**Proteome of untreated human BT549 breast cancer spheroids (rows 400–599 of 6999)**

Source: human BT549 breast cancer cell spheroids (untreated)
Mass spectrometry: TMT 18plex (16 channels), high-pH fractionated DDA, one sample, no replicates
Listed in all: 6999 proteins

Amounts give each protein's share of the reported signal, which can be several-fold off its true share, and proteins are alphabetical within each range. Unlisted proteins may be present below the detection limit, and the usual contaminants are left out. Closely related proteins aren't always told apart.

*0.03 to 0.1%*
ABCE1 (ATP-binding cassette sub-family E member 1); ACACA (Acetyl-CoA carboxylase 1); ACADM (Medium-chain specific acyl-CoA dehydrogenase, mitochondrial); ACADVL (Very long-chain specific acyl-CoA dehydrogenase, mitochondrial); ACSL3 (Fatty acid CoA ligase Acsl3); ADH5 (Alcohol dehydrogenase class-3); ADK (Adenosine kinase); AFG3L2 (Mitochondrial inner membrane m-AAA protease component AFG3L2); ALDH7A1 (Alpha-aminoadipic semialdehyde dehydrogenase); ALDH9A1 (4-trimethylaminobutyraldehyde dehydrogenase); ANKFY1 (Rabankyrin-5); ANP32B (Acidic leucine-rich nuclear phosphoprotein 32 family member B); ANXA11 (Annexin A11); AP3D1 (AP-3 complex subunit delta-1); APRT (Adenine phosphoribosyltransferase); ARCN1 (Coatomer subunit delta); ARHGDIA (Rho GDP-dissociation inhibitor 1); ARPC2 (Actin-related protein 2/3 complex subunit 2); ARPC3 (Actin-related protein 2/3 complex subunit 3).
ASPH (Aspartyl/asparaginyl beta-hydroxylase); ATL3 (Atlastin-3); ATP6V1A (V-type proton ATPase catalytic subunit A); ATP6V1C1 (V-type proton ATPase subunit C 1); B3GAT3 (Galactosylgalactosylxylosylprotein 3-beta-glucuronosyltransferase 3); BSG (Basigin); BZW1 (eIF5-mimic protein 2); CALM3 (Calmodulin-3); CAV1 (Caveolin-1); CAVIN1 (Caveolae-associated protein 1); CBX5 (Chromobox protein homolog 5); CCAR1 (Cell division cycle and apoptosis regulator protein 1); CD44 (CD44 antigen); CD63 (CD63 antigen); CLTA (Clathrin light chain A); CNOT1 (CCR4-NOT transcription complex subunit 1); COLGALT1 (Procollagen galactosyltransferase 1); CSE1L (Exportin-2); CTBP2 (C-terminal-binding protein 2).
CTTN (Src substrate cortactin); DARS1 (Aspartate--tRNA ligase, cytoplasmic); DBI (Acyl-CoA-binding protein); DBN1 (Drebrin); DCTN1 (Dynactin subunit 1); DCTN2 (Dynactin subunit 2); DDX1 (ATP-dependent RNA helicase DDX1); DDX46 (Probable ATP-dependent RNA helicase DDX46); DKC1 (H/ACA ribonucleoprotein complex subunit DKC1); DLD (Dihydrolipoyl dehydrogenase, mitochondrial); DNAJB1 (DnaJ homolog subfamily B member 1); DNM1L (Dynamin-1-like protein); ECPAS (Proteasome adapter and scaffold protein ECM29); EDIL3 (EGF-like repeat and discoidin I-like domain-containing protein 3); EFTUD2 (116 kDa U5 small nuclear ribonucleoprotein component); EIF2S1 (Eukaryotic translation initiation factor 2 subunit 1); EIF2S2 (Eukaryotic translation initiation factor 2 subunit 2); EIF4A2 (Eukaryotic initiation factor 4A-II); EIF4A3 (Eukaryotic initiation factor 4A-III).
EIF4B (Eukaryotic translation initiation factor 4B); EMC1 (ER membrane protein complex subunit 1); EMD (Emerin); ENAH (Protein enabled homolog); ERAP1 (Endoplasmic reticulum aminopeptidase 1); ESYT1 (Extended synaptotagmin-1); ETFB (Electron transfer flavoprotein subunit beta); FERMT2 (Fermitin family homolog 2); FH (Fumarate hydratase, mitochondrial); FSCN1 (Fascin); FTH1 (Ferritin heavy chain); GALNT2 (Polypeptide N-acetylgalactosaminyltransferase 2); GARS1 (Glycine--tRNA ligase); GLOD4 (Glyoxalase domain-containing protein 4); GNB2 (Guanine nucleotide-binding protein G(I)/G(S)/G(T) subunit beta-2); GPD2 (Glycerol-3-phosphate dehydrogenase, mitochondrial); GSPT1 (Eukaryotic peptide chain release factor GTP-binding subunit ERF3A); H1-0 (Histone H1.0); H1-1 (Histone H1.1).
H1-5 (Histone H1.5); H2AC25 (Histone H2A type 3); HADH (Hydroxyacyl-coenzyme A dehydrogenase, mitochondrial); HCFC1 (Host cell factor 1); HDGF (Hepatoma-derived growth factor); HEXB (Beta-hexosaminidase subunit beta); HK1 (Hexokinase-1); HNRNPAB (Heterogeneous nuclear ribonucleoprotein A/B); HNRNPUL2 (Heterogeneous nuclear ribonucleoprotein U-like protein 2); HSD17B4 (Peroxisomal multifunctional enzyme type 2); HSDL2 (Hydroxysteroid dehydrogenase-like protein 2); HTATSF1 (17S U2 SnRNP complex component HTATSF1); IPO9 (Importin-9); ISG15 (Ubiquitin-like protein ISG15); KARS1 (Lysine--tRNA ligase); KIF13B (Kinesin-like protein KIF13B); KPNB1 (Importin subunit beta-1); LAMB2 (Laminin subunit beta-2); LAMC1 (Laminin subunit gamma-1).
LAP3 (Cytosol aminopeptidase); LARP1 (La-related protein 1); LDHB (L-lactate dehydrogenase B chain); LMAN1 (Protein ERGIC-53); LRP1 (Prolow-density lipoprotein receptor-related protein 1); LRPAP1 (Alpha-2-macroglobulin receptor-associated protein); MACROH2A1 (Core histone macro-H2A.1); MAP1B (Microtubule-associated protein 1B); MCM3 (DNA replication licensing factor MCM3); MKI67 (Proliferation marker protein Ki-67); NARS1 (Asparagine--tRNA ligase, cytoplasmic); NOLC1 (Nucleolar and coiled-body phosphoprotein 1); NOMO3 (BOS complex subunit NOMO3); NOP58 (Nucleolar protein 58); NSF (Vesicle-fusing ATPase); NUP93 (Nuclear pore complex protein Nup93); OGDH (2-oxoglutarate dehydrogenase complex component E1); OPA1 (Dynamin-like GTPase OPA1, mitochondrial); OPTN (Optineurin).
PABPC4 (Polyadenylate-binding protein 4); PAFAH1B1 (Platelet-activating factor acetylhydrolase IB subunit beta); PAICS (Bifunctional phosphoribosylaminoimidazole carboxylase/phosphoribosylaminoimidazole succinocarboxamide synthetase); PCM1 (Pericentriolar material 1 protein); PDLIM5 (PDZ and LIM domain protein 5); PFKP (ATP-dependent 6-phosphofructokinase, platelet type); PLAA (Phospholipase A-2-activating protein); PPA1 (Inorganic pyrophosphatase); PPP2CB (Serine/threonine-protein phosphatase 2A catalytic subunit beta isoform); PPP5C (Serine/threonine-protein phosphatase 5); PRDX5 (Peroxiredoxin-5, mitochondrial); PRKCA (Protein kinase C alpha type); PRPF19 (Pre-mRNA-processing factor 19); PRPF6 (Pre-mRNA-processing factor 6); PRRC2C (Protein PRRC2C); PSMA7 (Proteasome subunit alpha type-7); PSMC3 (26S proteasome regulatory subunit 6A); PSMD1 (26S proteasome non-ATPase regulatory subunit 1); PSMD12 (26S proteasome non-ATPase regulatory subunit 12).
PSME2 (Proteasome activator complex subunit 2); PSPC1 (Paraspeckle component 1); PUF60 (Poly(U)-binding-splicing factor PUF60); PXDN (Peroxidasin homolog); PYGB (Glycogen phosphorylase, brain form); RAB14 (Ras-related protein Rab-14); RABGAP1 (Rab GTPase-activating protein 1); RANBP1 (Ran-specific GTPase-activating protein); RCC2 (Protein RCC2); RO60 (RNA-binding protein RO60); RPL12 (Large ribosomal subunit protein uL11); RPL24 (Large ribosomal subunit protein eL24); RPL31 (Large ribosomal subunit protein eL31); RPL5 (Large ribosomal subunit protein uL18); RPL7A (Large ribosomal subunit protein eL8); RPS6 (Small ribosomal subunit protein eS6); RPSA (Small ribosomal subunit protein uS2); RUVBL1 (RuvB-like 1); S100A13 (Protein S100-A13).
SAE1 (SUMO-activating enzyme subunit 1); SAFB (Scaffold attachment factor B1); SAR1A (Small COPII coat GTPase SAR1A); SARS1 (Serine--tRNA ligase, cytoplasmic); SDF4 (45 kDa calcium-binding protein); SDHA (Succinate dehydrogenase [ubiquinone] flavoprotein subunit, mitochondrial); SEC61A1 (Protein transport protein Sec61 subunit alpha isoform 1); SF3B3 (Splicing factor 3B subunit 3); SH3PXD2B (SH3 and PX domain-containing protein 2B); SHMT2 (Serine hydroxymethyltransferase, mitochondrial); SLC25A11 (Mitochondrial 2-oxoglutarate/malate carrier protein); SLC25A24 (Mitochondrial adenyl nucleotide antiporter SLC25A24); SLC3A2 (Amino acid transporter heavy chain SLC3A2); SNX6 (Sorting nexin-6); SPAG9 (C-Jun-amino-terminal kinase-interacting protein 4); SRSF6 (Serine/arginine-rich splicing factor 6); STAT1 (Signal transducer and activator of transcription 1-alpha/beta); STT3A (Dolichyl-diphosphooligosaccharide--protein glycosyltransferase subunit STT3A); SUB1 (Activated RNA polymerase II transcriptional coactivator p15).
SYNM (Synemin); TALDO1 (Transaldolase); TARDBP (TAR DNA-binding protein 43); TARS1 (Threonine--tRNA ligase 1, cytoplasmic); TAX1BP1 (Tax1-binding protein 1); TBCA (Tubulin-specific chaperone A); TBRG4 (FAST kinase domain-containing protein 4); TCERG1 (Transcription elongation regulator 1); TECR (Very-long-chain enoyl-CoA reductase); TJP2 (Tight junction protein 2); TMX1 (Thioredoxin-related transmembrane protein 1); TMX3 (Protein disulfide-isomerase TMX3); TNPO1 (Transportin-1); TOMM70 (Mitochondrial import receptor subunit TOM70); TPP2 (Tripeptidyl-peptidase 2); TRAP1 (Heat shock protein 75 kDa, mitochondrial); TXLNA (Alpha-taxilin); TXNDC5 (Thioredoxin domain-containing protein 5); TXNRD1 (Thioredoxin reductase 1, cytoplasmic).
UBTF (Nucleolar transcription factor 1); UGDH (UDP-glucose 6-dehydrogenase); UGGT1 (UDP-glucose:glycoprotein glucosyltransferase 1); UMPS (Uridine 5'-monophosphate synthase); UPF1 (Regulator of nonsense transcripts 1); UQCRC1 (Cytochrome b-c1 complex subunit 1, mitochondrial); VARS1 (Valine--tRNA ligase); VPS26A (Vacuolar protein sorting-associated protein 26A); XPO7 (Exportin-7); YLPM1 (YLP motif-containing protein 1).